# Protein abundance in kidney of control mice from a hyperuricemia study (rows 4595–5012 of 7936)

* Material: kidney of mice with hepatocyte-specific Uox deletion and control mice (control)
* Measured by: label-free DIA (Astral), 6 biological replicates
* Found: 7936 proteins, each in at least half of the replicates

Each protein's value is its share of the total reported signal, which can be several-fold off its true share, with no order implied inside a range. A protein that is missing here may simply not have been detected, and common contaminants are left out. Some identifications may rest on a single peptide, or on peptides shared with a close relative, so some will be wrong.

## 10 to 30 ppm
* Protein Njmu-R1 (5730455P16Rik) [A0PJK9]
* B2 18-5 monoclonal anti-human butyrylcholinesterase (BChE) heavy chain variable region (A0A0M3SU23)
* Serine/threonine-protein kinase LMTK1 (Aatk) [Q80YE4]
* Phospholipid-transporting ATPase ABCA1 (Abca1) [P41233]
* ATP-binding cassette sub-family F member 3 (Abcf3) [Q8K268]
* Alpha/beta hydrolase domain-containing protein 17C (Abhd17c) [Q8VCV1]
* Phospholipase ABHD3 (Abhd3) [Q91ZH7]
* Monoacylglycerol lipase ABHD6 (Abhd6) [Q8R2Y0]
* ABI family member 3 binding protein (Abi3bp) [A0A338P6S8]
* Acyl-CoA-binding domain-containing protein 6 (Acbd6) [Q9D061]
* Fatty acid CoA ligase Acsl3 (Acsl3) [Q9CZW4]
* Actg2 protein (Actg2) [I6L9D2]
* Actin-related protein 8 (Actr8) [Q8R2S9]
* Adhesion G protein-coupled receptor E1 (Adgre1) [Q61549]
* Adhesion G-protein coupled receptor G1 (Adgrg1) [Q8K209]
* 1-acyl-sn-glycerol-3-phosphate acyltransferase beta (Agpat2) [Q8K3K7]
* Dol-P-Glc:Glc(2)Man(9)GlcNAc(2)-PP-Dol alpha-1,2-glucosyltransferase (Alg10b) [Q3UGP8]
* Dolichyl pyrophosphate Glc1Man9GlcNAc2 alpha-1,3-glucosyltransferase (Alg8) [Q6P8H8]
* Alpha-1,2-mannosyltransferase ALG9 (Alg9) [Q8VDI9]
* Alpha-ketoglutarate-dependent dioxygenase alkB homolog 7, mitochondrial (Alkbh7) [Q9D6Z0]
* APC membrane recruitment protein 2 (Amer2) [Q8CCJ4]
* E3 ubiquitin-protein ligase AMFR (Amfr) [Q9R049]
* Anaphase-promoting complex subunit 2 (Anapc2) [Q8BZQ7]
* Ankyrin-2 (Ank2) [Q8C8R3]
* Ankyrin repeat domain-containing protein 31 (Ankrd31) [A0A140LI88]
* Aquaporin-4 (Aqp4) [P55088]
* Rho GTPase-activating protein 18 (Arhgap18) [Q8K0Q5]
* Rho GTPase-activating protein 33 (Arhgap33) [Q80YF9]
* Rho guanine nucleotide exchange factor 28 (Arhgef28) [P97433]
* E3 ubiquitin-protein ligase ARIH2 (Arih2) [Q9Z1K6]
* Histone chaperone ASF1A (Asf1a) [Q9CQE6]
* Set1/Ash2 histone methyltransferase complex subunit ASH2 (Ash2l) [Q91X20]
* ATPase family AAA domain-containing protein 2 (Atad2) [Q8CDM1]
* Phospholipid-transporting ATPase IF (Atp11b) [Q6DFW5]
* Calcium-transporting ATPase type 2C member 1 (Atp2c1) [Q80XR2]
* Copper-transporting ATPase 1 (Atp7a) [Q64430]
* ATP synthase mitochondrial F1 complex assembly factor 2 (Atpaf2) [Q91YY4]
* Transcriptional regulator ATRX (Atrx) [Q61687]
* BPTF-associated chromatin complex component 1 (Bacc1) [Q9DCT6]
* BAG family molecular chaperone regulator 5 (Bag5) [Q8CI32]
* BAR/IMD domain-containing adapter protein 2-like 1 (Baiap2l1) [Q9DBJ3]
* BRCA2 and CDKN1A-interacting protein (Bccip) [Q9CWI3]
* BET1 homolog (Bet1) [O35623]
* Biogenesis of lysosome-related organelles complex 1 subunit 1 (Bloc1s1) [O55102]
* BCL2/adenovirus E1B 19 kDa protein-interacting protein 3-like (Bnip3l) [Q9Z2F7]
* BRCA1-associated protein (Brap) [Q99MP8]
* Breast cancer type 2 susceptibility protein homolog (Brca2) [P97929]
* BSD domain-containing protein 1 (Bsdc1) [Q80Y55]
* 18S rRNA (guanine-N(7))-methyltransferase (Bud23) [Q9CY21]
* Protein BUD31 homolog (Bud31) [Q6PGH1]
* Calcitonin gene-related peptide type 1 receptor (Calcrl) [Q9R1W5]
* Histone-arginine methyltransferase CARM1 (Carm1) [Q9WVG6]
* Cell cycle progression protein 1 (Ccpg1) [Q640L3]
* CD99 antigen-like protein 2 (Cd99l2) [Q8BIF0]
* Phosphatidate cytidylyltransferase 2 (Cds2) [Q99L43]
* Cell adhesion molecule CEACAM1 (Ceacam1) [P31809]
* Properdin (Cfp) [P11680]
* Cingulin (Cgn) [P59242]
* Putative glutathione-specific gamma-glutamylcyclotransferase 2 (Chac2) [Q9CQG1]
* Charged multivesicular body protein 6 (Chmp6) [P0C0A3]
* Chromatin target of PRMT1 protein (Chtop) [Q9CY57]
* Inhibitor of nuclear factor kappa-B kinase subunit alpha (Chuk) [Q60680]
* Cytosolic iron-sulfur assembly component 3 (Ciao3) [Q7TMW6]
* Claudin-2 (Cldn2) [O88552]
* Tetranectin (Clec3b) [P43025]
* C-Maf-inducing protein (Cmip) [Q9D486]
* CCR4-NOT transcription complex subunit 10 (Cnot10) [Q8BH15]
* CCR4-NOT transcription complex subunit 9 (Cnot9) [Q9JKY0]
* Cytochrome c oxidase assembly factor 4 homolog, mitochondrial (COA4) [Q8BT51]
* Conserved oligomeric Golgi complex subunit 1 (Cog1) [Q9Z160]
* Conserved oligomeric Golgi complex subunit 5 (Cog5) [Q8C0L8]
* Col4a5 protein (Col4a5) [Q63ZW6]
* Collagen alpha-2(V) chain (Col5a2) [Q3U962]
* COMM domain-containing protein 1 (Commd1) [Q8K4M5]
* COMM domain-containing protein 5 (Commd5) [Q8R395]
* Coenzyme Q-binding protein COQ10 homolog B, mitochondrial (Coq10b) [Q3THF9]
* Coronin-2B (Coro2b) [Q8BH44]
* Cytochrome c oxidase assembly protein COX19 (Cox19) [Q8K0C8]
* Cytochrome c oxidase subunit 6A1, mitochondrial (Cox6a1) [P43024]
* Protein cereblon (Crbn) [Q8C7D2]
* Protein disulfide isomerase Creld1 (Creld1) [Q91XD7]
* Ciliary rootlet coiled-coil protein 2 (Crocc2) [F6XLV1]
* CTP synthase 1 (Ctps1) [P70698]
* Dipeptidyl peptidase 1 (Ctsc) [P97821]
* Pre-mRNA-splicing factor CWC22 homolog (Cwc22) [Q8C5N3]
* Probable ATP-dependent RNA helicase DDX41 (Ddx41) [Q91VN6]
* DENN domain-containing protein 1A (Dennd1a) [Q8K382]
* DENN domain-containing protein 4C (Dennd4c) [A6H8H2]
* Derlin-2 (Derl2) [Q8BNI4]
* ATP-dependent RNA helicase DHX29 (Dhx29) [Q6PGC1]
* Disco-interacting protein 2 homolog A (Dip2a) [Q8BWT5]
* Dip2c protein (Dip2c) [B2RQ71]
* Exosome complex exonuclease RRP44 (Dis3) [Q9CSH3]
* Disks large homolog 5 (Dlg5) [E9Q9R9]
* DNL-type zinc finger protein (Dnlz) [Q9D113]
* Dedicator of cytokinesis protein 6 (Dock6) [Q8VDR9]
* Protein DOP1B (Dop1b) [Q3UHQ6]
* Dipeptidyl peptidase 8 (Dpp8) [Q80YA7]
* EEF1A lysine methyltransferase 1 (Eef1akmt1) [Q9CY45]
* Interferon-induced, double-stranded RNA-activated protein kinase (Eif2ak2) [Q03963]
* Translation initiation factor eIF2B subunit alpha (Eif2b1) [Q99LC8]
* Engulfment and cell motility protein 1 (Elmo1) [Q8BPU7]
* Very long chain fatty acid elongase 5 (Elovl5) [Q8BHI7]
* Very long chain fatty acid elongase 7 (Elovl7) [Q9D2Y9]
* Echinoderm microtubule-associated protein-like 1 (Eml1) [Q05BC3]
* Epithelial membrane protein 3 (Emp3) [O35912]
* Enhancer of polycomb homolog 1 (Epc1) [Q8C9X6]
* EPM2A-interacting protein 1 (Epm2aip1) [Q8VEH5]
* GTPase Era, mitochondrial (Eral1) [Q9CZU4]
* Epithelial splicing regulatory protein 1 (Esrp1) [Q3US41]
* Protein eva-1 homolog A (Eva1a) [Q91WM6]
* Exonuclease 3'-5' domain-containing protein 2 (Exd2) [Q8VEG4]
* Exocyst complex component 6 (Exoc6) [Q8R313]
* Exocyst complex component 6B (Exoc6b) [A6H5Z3]
* Exosome complex component 10 (Exosc10) [P56960]
* Coagulation factor XII (F12) [Q80YC5]
* Acyl-CoA (8-3)-desaturase (Fads1) [Q920L1]
* Fatty acid desaturase 3 (Fads3) [Q9JJE7]
* Protein FAM3A (Fam3a) [Q9D8T0]
* Protein FAM3C (Fam3c) [Q91VU0]
* Protein FAM98A (Fam98a) [Q3TJZ6]
* FAST kinase domain-containing protein 2, mitochondrial (Fastkd2) [Q922E6]
* Fermitin family homolog 3 (Fermt3) [Q8K1B8]
* FHF complex subunit HOOK interacting protein 2A (Fhip2a) [Q8CDM8]
* Acyl-coenzyme A diphosphatase FITM2 (Fitm2) [P59266]
* Peptidyl-prolyl cis-trans isomerase FKBP10 (Fkbp10) [Q61576]
* Protein FMC1 homolog (Fmc1) [Q9CR13]
* Formin-binding protein 1 (Fnbp1) [Q80TY0]
* Folylpolyglutamate synthase, mitochondrial (Fpgs) [P48760]
* Formimidoyltransferase-cyclodeaminase (Ftcd) [Q91XD4]
* Alpha-(1,6)-fucosyltransferase (Fut8) [Q9WTS2]
* RNA-binding protein FXR2 (Fxr2) [Q9WVR4]
* UDP-glucose 4-epimerase (Gale) [Q8R059]
* Guanylate-binding protein 2 (Gbp2) [Q9Z0E6]
* Golgi to ER traffic protein 4 homolog (Get4) [Q9D1H7]
* Glial fibrillary acidic protein (Gfap) [P03995]
* Geranylgeranyl pyrophosphate synthase (Ggps1) [Q9WTN0]
* G kinase-anchoring protein 1 (Gkap1) [Q9JMB0]
* Beta-galactosidase-1-like protein 2 (Glb1l2) [Q3UPY5]
* Guanine nucleotide-binding protein subunit alpha-14 (Gna14) [P30677]
* Guanine nucleotide-binding protein G(o) subunit alpha (Gnao1) [P18872]
* Guanine nucleotide-binding protein subunit beta-4 (Gnb4) [P29387]
* Dihydroxyacetone phosphate acyltransferase (Gnpat) [P98192]
* Golgin subfamily A member 5 (Golga5) [Q9QYE6]
* Golgin subfamily A member 7 (Golga7) [Q91W53]
* Glycogen synthase kinase-3 alpha (Gsk3a) [Q2NL51]
* General transcription factor IIF subunit 1 (Gtf2f1) [Q3THK3]
* General transcription factor IIF subunit 2 (Gtf2f2) [Q8R0A0]
* GTP-binding protein 1 (Gtpbp1) [O08582]
* GTP-binding protein 8 (Gtpbp8) [Q9CY28]
* guanylate cyclase (Gucy1a2) [F8VQK3]
* H-2 class I histocompatibility antigen, D-37 alpha chain (H2-T23) [P06339]
* HECT and RLD domain containing E3 ubiquitin protein ligase family member 1 (Herc1) [E9PZP8]
* Protein HEXIM1 (Hexim1) [Q8R409]
* Protein-cysteine N-palmitoyltransferase HHAT-like protein (Hhatl) [Q9D1G3]
* HIG1 domain family member 2A (Higd2a) [Q9CQJ1]
* Hexokinase-2 (Hk2) [O08528]
* High mobility group protein 20A (Hmg20a) [Q9DC33]
* Heme oxygenase 1 (Hmox1) [P14901]
* Hepatocyte nuclear factor 1-alpha (Hnf1a) [P22361]
* Hepatocyte nuclear factor 1-beta (Hnf1b) [P27889]
* Homeodomain leucine zipper-encoding gene (Homez) [D3YV74]
* Interferon-activable protein 203 (Ifi203) [O35368]
* Interferon-induced transmembrane protein 3 (Ifitm3) [Q9CQW9]
* Intraflagellar transport protein 22 homolog (Ift22) [Q9DAI2]
* Immunoglobulin heavy variable 1-78 (Ighv1-78) [A0A075B674]
* Immunoglobulin heavy variable 8-8 (Ighv8-8) [A0A0A6YXQ0]
* Immunoglobulin heavy variable V9-3 (Ighv9-3) [A0A0B4J1J5]
* Immunoglobulin kappa chain variable 13-85 (Igkv13-85) [A0A075B666]
* Ig lambda-2 chain C region (Iglc2) [P01844]
* Interleukin-1 receptor accessory protein (Il1rap) [Q61730]
* Integrator complex subunit 1 (Ints1) [Q6P4S8]
* Integrator complex subunit 7 (Ints7) [Q7TQK1]
* Importin-11 (Ipo11) [Q8K2V6]
* Interferon regulatory factor 3 (Irf3) [P70671]
* Iron-sulfur cluster assembly 1 homolog, mitochondrial (Isca1) [Q9D924]
* Pre-mRNA-splicing factor ISY1 homolog (Isy1) [Q69ZQ2]
* Tyrosine-protein kinase JAK1 (Jak1) [P52332]
* KN motif and ankyrin repeat domain-containing protein 3 (Kank3) [Q9Z1P7]
* Histone acetyltransferase KAT8 (Kat8) [Q9D1P2]
* ATP-sensitive inward rectifier potassium channel 1 (Kcnj1) [O88335]
* ER lumen protein-retaining receptor 1 (Kdelr1) [Q99JH8]
* Uncharacterized protein KIAA2013 (Kiaa2013) [Q91X21]
* Kinesin-like protein KIF2A (Kif2a) [P28740]
* Histone-lysine N-methyltransferase 2D (Kmt2d) [Q6PDK2]
* Laminin subunit alpha-3 (Lama3) [Q61789]
* La-related protein 4 (Larp4) [Q8BWW4]
* MAb 31C6 light chain (LC) [A0A0B6VQ20]
* Galectin-9 (Lgals9) [O08573]
* Leukemia inhibitory factor receptor (Lifr) [P42703]
* Leucine-rich repeat and calponin homology domain-containing protein 4 (Lrch4) [Q921G6]
* Volume-regulated anion channel subunit LRRC8A (Lrrc8a) [Q80WG5]
* E3 ubiquitin-protein ligase LRSAM1 (Lrsam1) [Q80ZI6]
* Lipolysis-stimulated lipoprotein receptor (Lsr) [Q99KG5]
* Putative RNA-binding protein Luc7-like 1 (Luc7l) [Q9CYI4]
* E3 ubiquitin-protein transferase MAEA (Maea) [Q4VC33]
* Mitogen-activated protein kinase kinase kinase 3 (Map3k3) [Q61084]
* Mitogen-activated protein kinase kinase kinase 5 (Map3k5) [O35099]
* Mitogen-activated protein kinase kinase kinase kinase 3 (Map4k3) [Q99JP0]
* Mannan-binding lectin serine protease 2 (Masp2) [Q91WP0]
* Mannose-binding protein A (Mbl1) [P39039]
* Multiple coagulation factor deficiency protein 2 homolog (Mcfd2) [Q8K5B2]
* DNA replication licensing factor MCM4 (Mcm4) [P49717]
* Mediator of RNA polymerase II transcription subunit 24 (Med24) [Q99K74]
* Mitochondrial fission factor (Mff) [Q6PCP5]
* Lysosomal dipeptide transporter MFSD1 (Mfsd1) [Q9DC37]
* MICAL-like protein 1 (Micall1) [Q8BGT6]
* Mitoguardin 2 (Miga2) [Q8BK03]
* GATOR2 complex protein MIOS (Mios) [Q8VE19]
* ER membrane protein complex subunit 5 (Mmgt1) [Q8K273]
* MOB kinase activator 2 (Mob2) [Q8VI63]
* 2-acylglycerol O-acyltransferase 1 (Mogat1) [Q91ZV4]
* Multiple PDZ domain protein (Mpdz) [Q8VBX6]
* Double-strand break repair protein MRE11 (Mre11) [Q61216]
* mRNA turnover protein 4 homolog (Mrto4) [Q9D0I8]
* DNA mismatch repair protein Msh2 (Msh2) [P43247]
* NADH-ubiquinone oxidoreductase chain 2 (mt-Nd2) [P03893]
* Metastasis-associated protein MTA3 (Mta3) [Q924K8]
* Myotubularin (Mtm1) [Q9Z2C5]
* Major urinary protein 20 (Mup20) [Q5FW60]
* Myogenesis-regulating glycosidase (Myorg) [Q69ZQ1]
* N-acylneuraminate-9-phosphatase (Nanp) [Q9CPT3]
* Probable N-acetyltransferase family 8 member 5 (Nat8f5) [Q9QXS8]
* Neurocalcin-delta (Ncald) [Q91X97]
* Nuclear cap-binding protein subunit 2 (Ncbp2) [Q9CQ49]
* Adaptin ear-binding coat-associated protein 1 (Necap1) [Q9CR95]
* Nuclear transcription factor Y subunit beta (Nfyb) [P63139]
* Neutrophilic granule protein (Ngp) [O08692]
* N-myc-interactor (Nmi) [O35309]
* Nucleolar protein 3 (Nol3) [Q9D1X0]
* Nucleolar protein 16 (Nop16) [Q9CPT5]
* Podocin (Nphs2) [Q91X05]
* Glucocorticoid receptor (Nr3c1) [P06537]
* Nuclear receptor-binding protein (Nrbp1) [Q99J45]
* 5-cytosine rRNA methyltransferase NSUN4 (Nsun4) [Q9CZ57]
* Cancer-related nucleoside-triphosphatase homolog (Ntpcr) [Q9CQA9]
* NudC domain-containing protein 3 (Nudcd3) [Q8R1N4]
* NAD(P)H pyrophosphatase NUDT13, mitochondrial (Nudt13) [Q8JZU0]
* Nucleoporin Nup37 (Nup37) [Q9CWU9]
* Nuclear pore complex protein Nup50 (Nup50) [Q9JIH2]
* Odorant-binding protein 1a (Obp1a) [Q9D3H2]
* Metalloendopeptidase OMA1, mitochondrial (Oma1) [Q9D8H7]
* Ubiquitin thioesterase otulin (Otulin) [Q3UCV8]
* Ig heavy chain V region (P01741)
* RNA polymerase II-associated factor 1 homolog (Paf1) [Q8K2T8]
* Pantothenate kinase 2, mitochondrial (Pank2) [Q7M753]
* 4'-phosphopantetheine phosphatase (Pank4) [Q80YV4]
* Poly(A)-specific ribonuclease PARN (Parn) [Q8VDG3]
* PAX3- and PAX7-binding protein 1 (Paxbp1) [P58501]
* Phosducin-like protein (Pdcl) [Q9DBX2]
* cGMP-dependent 3',5'-cyclic phosphodiesterase (Pde2a) [Q922S4]
* High affinity cAMP-specific and IBMX-insensitive 3',5'-cyclic phosphodiesterase 8A (Pde8a) [O88502]
* Plasmanylethanolamine desaturase 1 (Peds1) [Q99LQ7]
* Peroxisome assembly protein 12 (Pex12) [Q8VC48]
* Peroxisomal membrane protein PEX16 (Pex16) [Q91XC9]
* Prefoldin subunit 4 (Pfdn4) [E9Q6U4]
* N-acetylmuramoyl-L-alanine amidase (Pglyrp2) [Q8VCS0]
* Phosphatase and actin regulator 1 (Phactr1) [Q2M3X8]
* PIH1 domain-containing protein 1 (Pih1d1) [Q9CQJ2]
* Phosphoinositide 3-kinase adapter protein 1 (Pik3ap1) [Q9EQ32]
* Phosphatidylinositol 3-kinase regulatory subunit alpha (Pik3r1) [P26450]
* Phosphoinositide 3-kinase regulatory subunit 4 (Pik3r4) [Q8VD65]
* Cytoplasmic phosphatidylinositol transfer protein 1 (Pitpnc1) [Q8K4R4]
* Serine/threonine-protein kinase N1 (Pkn1) [P70268]
* Serine/threonine-protein kinase N2 (Pkn2) [Q8BWW9]
* Plakophilin-3 (Pkp3) [Q9QY23]
* Urokinase-type plasminogen activator (Plau) [P06869]
* 1-phosphatidylinositol 4,5-bisphosphate phosphodiesterase (Plcb4) [Q91UZ1]
* 1-phosphatidylinositol 4,5-bisphosphate phosphodiesterase gamma-1 (Plcg1) [Q62077]
* Inactive phospholipase C-like protein 1 (Plcl1) [Q3USB7]
* Multifunctional procollagen lysine hydroxylase and glycosyltransferase LH3 (Plod3) [Q9R0E1]
* Myelin proteolipid protein (Plp1) [P60202]
* Plexin-B1 (Plxnb1) [Q8CJH3]
* DNA polymerase beta (Polb) [Q8K409]
* DNA-directed RNA polymerase II subunit RPB4 (Polr2d) [Q9D7M8]
* DNA-directed RNA polymerase II subunit RPB7 (Polr2g) [P62488]
* DNA-directed RNA polymerase III subunit RPC6 (Polr3f) [Q921X6]
* Serum paraoxonase/lactonase 3 (Pon3) [Q62087]
* Phosphopantothenoylcysteine decarboxylase (Ppcdc) [Q8BZB2]
* Liprin-beta-1 (Ppfibp1) [Q8C8U0]
* Peptidyl-prolyl cis-trans isomerase G (Ppig) [A2AR02]
* Peptidyl-prolyl cis-trans isomerase-like 3 (Ppil3) [Q9D6L8]
* E3 ubiquitin-protein ligase PPP1R11 (Ppp1r11) [Q8K1L5]
* Protein phosphatase inhibitor 2 (Ppp1r2) [Q9DCL8]
* Serine/threonine-protein phosphatase 2A 56 kDa regulatory subunit (Ppp2r5d) [Q7TNL5]
* Calcineurin subunit B type 1 (Ppp3r1) [Q63810]
* Serine/threonine-protein phosphatase 4 regulatory subunit 2 (Ppp4r2) [Q0VGB7]
* Lysosomal thioesterase PPT2 (Ppt2) [O35448]
* Serine/threonine-protein kinase D2 (Prkd2) [Q8BZ03]
* Mitochondrial ribonuclease P catalytic subunit (Prorp) [Q8JZY4]
* Serine/threonine-protein kinase PRP4 homolog (Prp4k) [Q61136]
* Pre-mRNA-splicing factor 38B (Prpf38b) [Q80SY5]
* ribose-phosphate diphosphokinase (Prps1l1) [Q32M04]
* Presenilin-2 (Psen2) [Q61144]
* Proteasome subunit beta type-8 (Psmb8) [P28063]
* Protein-tyrosine kinase 2-beta (Ptk2b) [Q9QVP9]
* Pseudouridylate synthase 1 homolog (Pus1) [Q9WU56]
* Protein preY, mitochondrial (Pyurf) [Q9D1C3]
* ATP synthase subunit alpha (Q3U452)
* Uncharacterized protein C6orf132 homolog (Q91Z58)
* Glutamyl-tRNA(Gln) amidotransferase subunit A, mitochondrial (Qrsl1) [Q9CZN8]
* Queuine tRNA-ribosyltransferase catalytic subunit 1 (Qtrt1) [Q9JMA2]
* Ras-related protein Rab-20 (Rab20) [P35295]
* Rab9 effector protein with kelch motifs (Rabepk) [Q8VCH5]
* Ras-related C3 botulinum toxin substrate 2 (Rac2) [Q05144]
* Ran-binding protein 10 (Ranbp10) [Q6VN19]
* RNA-binding protein 12 (Rbm12) [Q8R4X3]
* RNA-binding protein 7 (Rbm7) [Q9CQT2]
* RNA exonuclease 4 (Rexo4) [Q6PAQ4]
* Rho-related GTP-binding protein RhoF (Rhof) [Q8BYP3]
* E3 ubiquitin-protein ligase RING1 (Ring1) [O35730]
* Ribosomal oxygenase 1 (Riox1) [Q9JJF3]
* Receptor-interacting serine/threonine-protein kinase 1 (Ripk1) [Q60855]
* mRNA cap guanine-N(7) methyltransferase (Rnmt) [Q9D0L8]
* RNA-binding protein with serine-rich domain 1 (Rnps1) [Q99M28]
* Protein XRP2 (Rp2) [Q9EPK2]
* Replication protein A 70 kDa DNA-binding subunit (Rpa1) [Q8VEE4]
* Regulation of nuclear pre-mRNA domain-containing protein 1A (Rprd1a) [Q8VDS4]
* Ribosomal protein S6 kinase alpha-1 (Rps6ka1) [P18653]
* Retrotransposon-like protein 1 (Rtl1) [Q7M732]
* RWD domain-containing protein 1 (Rwdd1) [Q9CQK7]
* Ryanodine receptor 2 (Ryr2) [E9Q401]
* Serum amyloid A-4 protein (Saa4) [P31532]
* 45 kDa calcium-binding protein (Sdf4) [Q61112]
* Succinate dehydrogenase assembly factor 1, mitochondrial (Sdhaf1) [Q3U276]
* Succinate dehydrogenase assembly factor 4, mitochondrial (Sdhaf4) [Q8BTE0]
* SEC14-like protein 2 (Sec14l2) [Q99J08]
* Serine incorporator 1 (Serinc1) [Q9QZI8]
* SEC14 domain and spectrin repeat-containing protein 1 (Sestd1) [Q80UK0]
* SH3 domain-binding protein 1 (Sh3bp1) [P55194]
* SH3 and multiple ankyrin repeat domains protein 3 (Shank3) [Q4ACU6]
* Leucine-rich repeat protein SHOC-2 (Shoc2) [O88520]
* NAD-dependent protein lipoamidase sirtuin-4, mitochondrial (Sirt4) [Q8R216]
* Sickle tail protein (Skt) [A2AQ25]
* Mitochondrial glutathione transporter SLC25A40 (Slc25a40) [Q8BGP6]
* Sodium-dependent multivitamin transporter (Slc5a6) [Q5U4D8]
* Sodium/hydrogen exchanger 1 (Slc9a1) [Q61165]
* SAFB-like transcription modulator (Sltm) [Q8CH25]
* Mothers against decapentaplegic homolog 4 (Smad4) [P97471]
* SWI/SNF complex subunit SMARCC1 (Smarcc1) [P97496]
* SPARC-related modular calcium-binding protein 2 (Smoc2) [Q8CD91]
* Alpha-synuclein (Snca) [O55042]
* Sortilin-related receptor (Sorl1) [O88307]
* Steroid receptor RNA activator 1 (Sra1) [Q80VJ2]
* SRC kinase signaling inhibitor 1 (Srcin1) [A0A571BDG0]
* Alpha-N-acetylgalactosaminide alpha-2,6-sialyltransferase 2 (St6galnac2) [P70277]
* Alpha-N-acetylneuraminide alpha-2,8-sialyltransferase (St8sia1) [Q64687]
* Cohesin subunit SA-1 (Stag1) [Q9D3E6]
* Cohesin subunit SA-2 (Stag2) [O35638]
* Signal transducer and transcription activator 6 (Stat6) [P52633]
* Serine/threonine-protein kinase 25 (Stk25) [Q9Z2W1]
* Striatin-interacting protein 1 (Strip1) [Q8C079]
* Syntaxin-11 (Stx11) [Q9D3G5]
* Syntaxin-18 (Stx18) [Q8VDS8]
* Syntaxin-2 (Stx2) [Q00262]
* Syntaxin-binding protein 6 (Stxbp6) [Q8R3T5]
* Supervillin (Svil) [Q8K4L3]
* Synaptojanin-1 (Synj1) [Q8CHC4]
* TGF-beta-activated kinase 1 and MAP3K7-binding protein 1 (Tab1) [Q8CF89]
* Antigen peptide transporter 1 (Tap1) [P21958]
* Threonine--tRNA ligase 2, cytoplasmic (Tars3) [Q8BLY2]
* TBC1 domain family member 4 (Tbc1d4) [Q8BYJ6]
* TBC1 domain family member 5 (Tbc1d5) [Q80XQ2]
* Tubulin-specific chaperone C (Tbcc) [Q8VCN9]
* Tubulin-specific chaperone E (Tbce) [Q8CIV8]
* TBC domain-containing protein kinase-like protein (Tbck) [Q8BM85]
* T-box transcription factor TBX1 (Tbx1) [P70323]
* V-type proton ATPase subunit a (Tcirg1) [Q91W06]
* Transforming growth factor beta receptor type 3 (Tgfbr3) [O88393]
* Novel Thioesterase superfamily domain and Saposin A-type domain containing protein (0610012H03Rik) (Them7) [Q9DCP4]
* THO complex subunit 1 (Thoc1) [Q8R3N6]
* THO complex subunit 3 (Thoc3) [Q8VE80]
* THO complex subunit 5 homolog (Thoc5) [Q8BKT7]
* Thiamine-triphosphatase (Thtpa) [Q8JZL3]
* Transmembrane protein 106B (Tmem106b) [Q80X71]
* Transmembrane protein 201 (Tmem201) [A2A8U2]
* Transmembrane protein 254 (Tmem254) [P0DN89]
* Mechanosensitive cation channel TMEM63B (Tmem63b) [Q3TWI9]
* Tropomodulin-2 (Tmod2) [Q9JKK7]
* EKC/KEOPS complex subunit Tp53rkb (Tp53rkb) [Q99PW4]
* Transformer-2 protein homolog alpha (Tra2a) [Q6PFR5]
* TraB domain-containing protein (Trabd) [Q99JY4]
* tRNA (guanine(10)-N(2))-methyltransferase TRMT11 (Trmt11) [Q9CWH5]
* Hamartin (Tsc1) [Q9EP53]
* Tetraspanin-15 (Tspan15) [F7BWT7]
* Alpha-tocopherol transfer protein (Ttpa) [Q8BWP5]
* Tubulin gamma-1 chain (Tubg1) [P83887]
* Tubby-related protein 3 (Tulp3) [O88413]
* Twinfilin-2 (Twf2) [Q9Z0P5]
* Thioredoxin domain-containing protein 9 (Txndc9) [Q9CQ79]
* Ubiquitin-associated domain-containing protein 1 (Ubac1) [Q8VDI7]
* Ubiquitin-associated protein 2-like (Ubap2l) [Q80X50]
* NEDD8-conjugating enzyme UBE2F (Ube2f) [Q9CY34]
* Ubiquitin-like protein 3 (Ubl3) [Q9Z2M6]
* UBX domain-containing protein 7 (Ubxn7) [Q6P5G6]
* Ubiquinol-cytochrome c reductase complex assembly factor 4 (Uqcc4) [Q6RUT7]
* Ubiquitin-related modifier 1 (Urm1) [Q9D2P4]
* Ubiquitin carboxyl-terminal hydrolase 46 (Usp46) [P62069]
* Ubiquitin carboxyl-terminal hydrolase 47 (Usp47) [Q8BY87]
* Ubiquitin carboxyl-terminal hydrolase 8 (Usp8) [Q80U87]
* Vitamin K epoxide reductase complex subunit 1 (Vkorc1) [Q9CRC0]
* Very low-density lipoprotein receptor (Vldlr) [P98156]
* Vacuolar protein sorting-associated protein 26C (Vps26c) [O35075]
* WASH complex subunit 2 (Washc2) [Q6PGL7]
* WD repeat-containing protein 18 (Wdr18) [Q4VBE8]
* GATOR2 complex protein WDR24 (Wdr24) [Q8CFJ9]
* WD repeat-containing protein 37 (Wdr37) [Q8CBE3]
* WD repeat domain phosphoinositide-interacting protein 4 (Wdr45) [Q91VM3]
* WD repeat-containing protein 7 (Wdr7) [Q920I9]
* WD repeat-containing protein 81 (Wdr81) [Q5ND34]
* Pre-mRNA-splicing regulator WTAP (Wtap) [Q9ER69]
* AN1-type zinc finger protein 6 (Zfand6) [Q9DCH6]
* Zinc finger protein 60 (Zfp60) [P16374]
* Zinc finger matrin-type protein 2 (Zmat2) [Q9CPW7]
* Zinc-regulated GTPase metalloprotein activator 1 (Zng1) [Q8VEH6]
* Protein ZNRD2 (Znrd2) [P56873]
* Zinc finger Ran-binding domain-containing protein 2 (Zranb2) [Q9R020]
* Outer kinetochore KNL1 complex subunit ZWINT (Zwint) [Q9CQU5]